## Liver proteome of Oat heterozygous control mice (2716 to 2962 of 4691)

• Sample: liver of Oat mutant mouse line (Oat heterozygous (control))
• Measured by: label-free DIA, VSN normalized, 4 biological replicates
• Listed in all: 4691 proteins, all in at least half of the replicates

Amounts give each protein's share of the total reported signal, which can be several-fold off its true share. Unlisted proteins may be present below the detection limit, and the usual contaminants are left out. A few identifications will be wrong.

| Rank | Symbol | Share (ppm) |
| --- | --- | --- |
| 2716 | Prmt5 | 12 |
| 2717 | Cpd | 12 |
| 2718 | Mcu | 12 |
| 2719 | Clasp1 | 12 |
| 2720 | Mindy1 | 12 |
| 2721 | Pes1 | 12 |
| 2722 | Ints1 | 12 |
| 2723 | Dhodh | 12 |
| 2724 | Fbln5 | 12 |
| 2725 | Ldlr | 12 |
| 2726 | Mob4 | 12 |
| 2727 | Mms19 | 12 |
| 2728 | Elovl5 | 12 |
| 2729 | Zbtb8os | 12 |
| 2730 | Hook3 | 12 |
| 2731 | Gpat3 | 12 |
| 2732 | Trappc5 | 12 |
| 2733 | Psmg1 | 12 |
| 2734 | Gatd1 | 12 |
| 2735 | Sec24b | 12 |
| 2736 | Golga5 | 12 |
| 2737 | Supt16h | 12 |
| 2738 | Ppp1r21 | 12 |
| 2739 | Emd | 12 |
| 2740 | Gstm4 | 12 |
| 2741 | Elp1 | 12 |
| 2742 | Ppih | 12 |
| 2743 | Lyn | 12 |
| 2744 | Clcc1 | 12 |
| 2745 | Serping1 | 12 |
| 2746 | Agps | 12 |
| 2747 | Itgav | 12 |
| 2748 | Washc4 | 12 |
| 2749 | Nat10 | 12 |
| 2750 | Bles03 | 11 |
| 2751 | Gosr2 | 11 |
| 2752 | Agfg1 | 11 |
| 2753 | Fhod1 | 11 |
| 2754 | Larp1b | 11 |
| 2755 | Eny2 | 11 |
| 2756 | Naa10 | 11 |
| 2757 | Ifitm2 | 11 |
| 2758 | Mrpl27 | 11 |
| 2759 | Prpf4 | 11 |
| 2760 | Pcmt1 | 11 |
| 2761 | Rai14 | 11 |
| 2762 | Rarres2 | 11 |
| 2763 | Rbm15 | 11 |
| 2764 | Paqr9 | 11 |
| 2765 | Selenos | 11 |
| 2766 | Aga | 11 |
| 2767 | Irf2bpl | 11 |
| 2768 | Esrp2 | 11 |
| 2769 | Mrps16 | 11 |
| 2770 | Pald1 | 11 |
| 2771 | Il16 | 11 |
| 2772 | Nedd8 | 11 |
| 2773 | Serhl | 11 |
| 2774 | Siglec1 | 11 |
| 2775 | Rras2 | 11 |
| 2776 | Tbcb | 11 |
| 2777 | Srsf9 | 11 |
| 2778 | Rpl29 | 11 |
| 2779 | Tut4 | 11 |
| 2780 | Strn | 11 |
| 2781 | Wdr18 | 11 |
| 2782 | Nptn | 11 |
| 2783 | Atxn2l | 11 |
| 2784 | Skic3 | 11 |
| 2785 | Qrsl1 | 11 |
| 2786 | Syap1 | 11 |
| 2787 | Gbp9 | 11 |
| 2788 | Tpm3 | 11 |
| 2789 | Elp2 | 11 |
| 2790 | Pygm | 11 |
| 2791 | Pfdn1 | 11 |
| 2792 | Hdhd5 | 11 |
| 2793 | Igfals | 11 |
| 2794 | Ppp6r1 | 11 |
| 2795 | Dock4 | 11 |
| 2796 | B4galt1 | 11 |
| 2797 | Bcam | 11 |
| 2798 | Rnf13 | 11 |
| 2799 | Gtf3c4 | 11 |
| 2800 | Hax1 | 11 |
| 2801 | Psme4 | 11 |
| 2802 | Purb | 11 |
| 2803 | Emc8 | 11 |
| 2804 | Lypla2 | 11 |
| 2805 | Tars3 | 11 |
| 2806 | Edc4 | 11 |
| 2807 | Stxbp2 | 11 |
| 2808 | Slc25a21 | 11 |
| 2809 | Ripk1 | 11 |
| 2810 | Arhgef12 | 11 |
| 2811 | Akap12 | 11 |
| 2812 | Nop2 | 11 |
| 2813 | Hmgcr | 11 |
| 2814 | Ddx42 | 11 |
| 2815 | Rabgap1 | 11 |
| 2816 | Pxdn | 11 |
| 2817 | Ppfibp1 | 10 |
| 2818 | Rala | 10 |
| 2819 | Skic2 | 10 |
| 2820 | Washc2 | 10 |
| 2821 | St3gal1 | 10 |
| 2822 | Nudcd2 | 10 |
| 2823 | Dctn4 | 10 |
| 2824 | Acnat2 | 10 |
| 2825 | Nanp | 10 |
| 2826 | F5 | 10 |
| 2827 | Txlna | 10 |
| 2828 | Gbp2 | 10 |
| 2829 | Them4 | 10 |
| 2830 | Mrpl16 | 10 |
| 2831 | Gpaa1 | 10 |
| 2832 | Fnta | 10 |
| 2833 | Golga4 | 10 |
| 2834 | Nudt16l1 | 10 |
| 2835 | Tubb1 | 10 |
| 2836 | Map2k4 | 10 |
| 2837 | Mon2 | 10 |
| 2838 | Naa30 | 10 |
| 2839 | Col6a3 | 10 |
| 2840 | Ubtf | 10 |
| 2841 | Vsig4 | 10 |
| 2842 | Acot7 | 10 |
| 2843 | Selenof | 10 |
| 2844 | Usp24 | 10 |
| 2845 | Nup93 | 10 |
| 2846 | Golt1b | 10 |
| 2847 | Prrc2a | 10 |
| 2848 | Pank4 | 10 |
| 2849 | Celf1 | 10 |
| 2850 | Minpp1 | 10 |
| 2851 | Itgb2 | 10 |
| 2852 | Cdk1 | 10 |
| 2853 | Lamtor1 | 10 |
| 2854 | Aup1 | 10 |
| 2855 | Tpd52 | 10 |
| 2856 | Itch | 10 |
| 2857 | AW551984 | 10 |
| 2858 | Mrpl14 | 10 |
| 2859 | Larp4 | 10 |
| 2860 | Sf3b4 | 10 |
| 2861 | Smyd5 | 10 |
| 2862 | Gnl2 | 10 |
| 2863 | Tmtc3 | 10 |
| 2864 | Lrrc40 | 10 |
| 2865 | Tstd3 | 10 |
| 2866 | Gltpd2 | 10 |
| 2867 | Ppp2r1b | 10 |
| 2868 | Wdfy1 | 10 |
| 2869 | Manba | 10 |
| 2870 | Prkab1 | 10 |
| 2871 | Golph3 | 10 |
| 2872 | Rbm17 | 10 |
| 2873 | Dis3l2 | 10 |
| 2874 | Nolc1 | 10 |
| 2875 | Scyl1 | 10 |
| 2876 | Afm | 10 |
| 2877 | Nr3c1 | 10 |
| 2878 | Cfh | 10 |
| 2879 | Cstf3 | 10 |
| 2880 | Cnot3 | 10 |
| 2881 | Slc25a17 | 10 |
| 2882 | Atrx | 10 |
| 2883 | Fam234a | 10 |
| 2884 | mt-Nd2 | 10 |
| 2885 | Tbl1xr1 | 10 |
| 2886 | Prpf3 | 9.9 |
| 2887 | Mrps35 | 9.9 |
| 2888 | Dhx36 | 9.9 |
| 2889 | Azgp1 | 9.9 |
| 2890 | Ube2o | 9.9 |
| 2891 | Eef1e1 | 9.8 |
| 2892 | Cd47 | 9.8 |
| 2893 | H2-Q4 | 9.8 |
| 2894 | Cdc42ep1 | 9.8 |
| 2895 | Ptk2 | 9.8 |
| 2896 | Cfdp1 | 9.8 |
| 2897 | Pdk2 | 9.8 |
| 2898 | Tbc1d17 | 9.8 |
| 2899 | Mrpl44 | 9.8 |
| 2900 | Tsnax | 9.8 |
| 2901 | Tomm34 | 9.7 |
| 2902 | Ece1 | 9.7 |
| 2903 | Cdk6 | 9.7 |
| 2904 | Rasip1 | 9.7 |
| 2905 | Bpgm | 9.7 |
| 2906 | Tom1 | 9.7 |
| 2907 | Tm9sf1 | 9.6 |
| 2908 | Gucy1a1 | 9.6 |
| 2909 | Magoh | 9.6 |
| 2910 | Pafah1b3 | 9.6 |
| 2911 | Tprkb | 9.6 |
| 2912 | Gigyf2 | 9.6 |
| 2913 | Slc33a1 | 9.5 |
| 2914 | Ogt | 9.5 |
| 2915 | Arhgap17 | 9.5 |
| 2916 | Slc13a3 | 9.5 |
| 2917 | Gtf2f1 | 9.5 |
| 2918 | Pja1 | 9.5 |
| 2919 | Wdr11 | 9.5 |
| 2920 | Lgalsl | 9.5 |
| 2921 | Prkag1 | 9.5 |
| 2922 | Akap1 | 9.5 |
| 2923 | Tfb1m | 9.5 |
| 2924 | Mmgt1 | 9.5 |
| 2925 | Cdc123 | 9.5 |
| 2926 | Pcnp | 9.4 |
| 2927 | Lsp1 | 9.4 |
| 2928 | Aifm2 | 9.4 |
| 2929 | Psmg4 | 9.4 |
| 2930 | Clip1 | 9.4 |
| 2931 | Dennd5b | 9.4 |
| 2932 | Pmvk | 9.4 |
| 2933 | Ovca2 | 9.4 |
| 2934 | Fxr2 | 9.3 |
| 2935 | Tgtp2 | 9.3 |
| 2936 | Aaas | 9.3 |
| 2937 | Mtres1 | 9.3 |
| 2938 | Thumpd1 | 9.3 |
| 2939 | Hcls1 | 9.3 |
| 2940 | Mrpl48 | 9.3 |
| 2941 | Phpt1 | 9.3 |
| 2942 | Mrpl11 | 9.3 |
| 2943 | Ptprc | 9.3 |
| 2944 | Cyp4v2 | 9.3 |
| 2945 | Ttn | 9.2 |
| 2946 | Cyp4a10 | 9.2 |
| 2947 | Ctbs | 9.2 |
| 2948 | Ctbp1 | 9.2 |
| 2949 | Mrps14 | 9.2 |
| 2950 | Gga1 | 9.2 |
| 2951 | Vma22 | 9.2 |
| 2952 | C8g | 9.2 |
| 2953 | Vcpip1 | 9.1 |
| 2954 | Exosc4 | 9.1 |
| 2955 | Exoc7 | 9.1 |
| 2956 | Atp1a4 | 9.1 |
| 2957 | Usp8 | 9.1 |
| 2958 | Grb7 | 9.1 |
| 2959 | Dnajb12 | 9.1 |
| 2960 | Cfi | 9.1 |
| 2961 | Trappc8 | 9 |
| 2962 | Reep3 | 9 |